CAMKV (CaM kinase-like vesicle-associated protein) in Macaca mulatta

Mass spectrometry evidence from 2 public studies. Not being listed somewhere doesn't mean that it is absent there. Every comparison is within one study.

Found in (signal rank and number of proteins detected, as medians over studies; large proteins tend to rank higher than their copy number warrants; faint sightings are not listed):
- hippocampus: rank 440 of 5800 (1 study)
- entorhinal cortex: rank 290 of 1300 (1 study)
- dorsolateral prefrontal cortex: rank 400 of 1100 (1 study)
- primary visual cortex: rank 530 of 1200 (1 study)